## LOC103644157 – Aldehyde oxidase4, Zea mays

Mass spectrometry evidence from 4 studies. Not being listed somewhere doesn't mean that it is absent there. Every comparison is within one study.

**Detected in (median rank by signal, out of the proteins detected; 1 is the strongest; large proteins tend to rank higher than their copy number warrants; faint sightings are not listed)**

- root (Zea mays with Herbaspirillum seropedicae)	rank 520 of 1000 (1 study)
- root	rank 580 of 1000 (3 studies, 340 to 1200)

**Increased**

- low nitrogen (10% N) vs high nitrogen (100% N), in roots of popcorn inbred line L80 (low nitrogen use efficiency) at V6 stage: 2.3× (n=3)